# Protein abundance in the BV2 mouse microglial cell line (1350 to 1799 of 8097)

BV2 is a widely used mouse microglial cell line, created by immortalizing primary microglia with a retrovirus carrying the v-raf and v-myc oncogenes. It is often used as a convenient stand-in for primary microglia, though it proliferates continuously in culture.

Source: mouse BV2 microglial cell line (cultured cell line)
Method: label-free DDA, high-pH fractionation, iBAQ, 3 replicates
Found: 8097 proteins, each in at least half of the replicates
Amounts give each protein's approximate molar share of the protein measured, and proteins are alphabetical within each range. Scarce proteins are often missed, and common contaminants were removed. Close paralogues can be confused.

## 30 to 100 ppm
Abcf2; Acadsb; Acbd3; Aco1; Acot9/Acot10; Acsl4; Actg1; Actl6a; Adissp; Afg3l2; Agtrap; Aif1; Aip; Akr1b8; Alad; Aldh16a1; Aldh3b1; Aldh7a1; Amdhd2; Ap2a2; Ap3b1; Ap3d1; Ap3m1; Ap3s1; Apeh; Apip; Apoo; Arfgap1.
Arhgef2; Arl3; Arl6ip1; Arrb2; Asah1; Asl; Asph; Asrgl1; Atad1; Atad3a; Atg7; Atl3; Atp2b1; Atp6ap1; Atp6v0d2; Atp6v1f; Bag2; Bag6; Bak1; Bclaf1; Bet1; Bop1; Brix1; Bysl; C1qb; Ca13; Camk2d; Capn2.
Capns1; Cars1; Casp8; Cbfb; Ccdc124; Ccdc22; Ccdc47; Ccdc93; Cd84; Cdc5l; Cdk18; Cds2; Celf1; Celf2; Cfp; Chchd6; Chlsn; Chmp1a; Chmp2a; Chmp3; Cluh; Cmas; Cmc1; Coa3; Coa7; Cops3; Cops7a; Cpne1.
Cpsf6; Creg1; Creld2; Csk; Csnk2a2; Cst3; Cstf1; Ctbp1; Ctps1; Ctps2; Ctsc; Cul1; Cul4b; Cyb5r1; Cybb; Cybc1; Dad1; Dbt; Dcps; Dctn1; Dctn3; Ddi2; Ddx46; Ddx6; Dhcr7; Dhodh; Dnajc2; Dnajc3.
Dnajc7; Dnajc8; Dnm1l; Drg2; Dynll1; Eif1ad; Eif1ax; Eif2b1; Emb; Emc1; Emc2; Emc7; Emg1; Eno3; Eny2; Epb41l2; Ero1a; Ewsr1; Fabp3; Faf2; Fam107b; Fam162a; Fkbp8; Flnc; Fubp3; Gcat; Gdpd1; Gfus.
Gipc1; Gk; Glg1; Gmds; Gmfg; Gnl3; Gnpnat1; Gns; Gorasp2; Gpd2; Gss; Gtf2f1; H1-3; H2-K1; H2ax; Hdhd2; Hm13; Hmgcs1; Hnrnpdl; Hnrnph2; Hnrnpul2; Hras; Hsd17b11; Hsdl1; Hspa14; Htatip2; Htra2; Iah1.
Iars2; Igf1; Igf2bp2; Igf2r; Ilk; Impa2; Ipo9; Irag2; Ist1; Itgax; Itgb1; Jpt2; Kiaa1671; Kpna3; Larp4; Lima1; Lims1; Lrrc25; Lrrc40; Lyar; Lypla1; Lyplal1; Lzic; Mad2l1; Map2k1; Map2k2; Mapk14; Mapkapk2.
Mat2b; Mbnl2; Me2; Mettl1; Mindy1; Mmgt1; Mov10; Mpc1; Mpdu1; Mpp1; Mpst; Mrpl11; Mrpl13; Mrpl16; Mrpl22; Mrpl27; Mrpl39; Mrpl43; Mrpl46; Mrps10; Mrps16; Mrps17; Mrps27; Mrps28; Mrps34; Mrps6; Msmo1; Msto1.
Mthfd2; Mtnd1; Mtx1; Mtx2; Mvd; Myef2; Myo1e; Naa15; Ncf1; Ncf4; Ncln; Ndrg3; Ndufa3; Ndufa7; Ndufb6; Ndufs8; Necap1; Necap2; Nfs1; Nfu1; Nfya; Niban2; Nifk; Nit1; Nme4; Nnt; Nol7; Nomo1.
Nptn; Nqo2; Nrdc; Nt5c2; Nub1; Nucks1; Nudt2; Nup155; Nup37; Nup43; Nup50; Ogdhl; Ogfr; Ogt; Osbpl8; P4ha1; Pabpc4; Pacsin2; Pak1ip1; Pam16; Pdcd11; Pdcl3; Pes1; Pex11b; Pfas; Pfkm; Pgam5; Pgp.
Pgrmc2; Pitpnb; Pla2g15; Pla2g4a; Plec; Plgrkt; Pls3; Pno1; Polr2h; Ppa2; Ppan; Ppat; Ppic; Ppp3ca; Ppp4c; Ppp5c; Ppp6c; Ppt1; Preb; Prkar2a; Prkra; Prpf31; Prpf4; Prpf8; Prpsap2; Psmb10; Psmb5; Psmf1.
Psmg1; Psmg2; Psmg4; Pspc1; Pter; Ptgs1; Ptpa; Ptpmt1; Ptprc; Pum3; Pym1; Qki; Rab31; Rab5a; Rab9a; Rad23b; Rap1gds1; Raver1; Rbm25; Rcn2; Rdx; Rheb; Rida; Rnaseh2b; Rnmt; Rpa1; Rpia; Rpl37.
Rps19bp1; Rps6ka1; Rraga/Rragb; Rwdd4; Sacm1l; Samhd1; Sap18; Scamp2; Scfd1; Sdcbp; Sdhd; Sec11a; Sec63; Selenbp1; Septin8; Sf3a1; Sf3a3; Sf3b2; Sfxn3; Siglec1; Slc25a1; Slc25a12; Slc25a24; Slc37a2; Smc2; Smndc1; Smu1; Snrnp200.
Snw1; Snx27; Snx8; Spcs1; Spcs3; Sqstm1; Srp54; Srp68; Srp9; Srpk1; Srpra; Srrt; Srsf10; Srsf4; Srxn1; Ssr3; Stam2; Steap3; Steep1; Sting1; Stk4; Stx8; Syap1; Syngr1; Taf15; Tbc1d15; Tbcb; Tdrkh.
Tecpr1; Tex101; Tfg; Thumpd1; Tial1; Tigar; Timm10; Timm23; Tiprl; Tm9sf2; Tm9sf3; Tm9sf4; Tmed3; Tmed4; Tmed5; Tmod3; Tmpo; Tnpo3; Tollip; Tom1; Tomm70; Tpr; Tradd; Tram1; Trappc3; Trir; Trnt1; Tsr1.
Ttc1; Txn2; Ube2a; Ube2g2; Ube2q1; Ubfd1; Ubxn4; Ufc1; Uggt1; Utp11; Vac14; Vamp4; Vamp7; Vcl; Vma22; Vps13c; Vps39; Vps4b; Vrk1; Was; Wbp2; Wdfy1; Wdr43; Wdr5; Wdr82; Xdh; Zc3h15; Znf207.
Znf593; Zng1.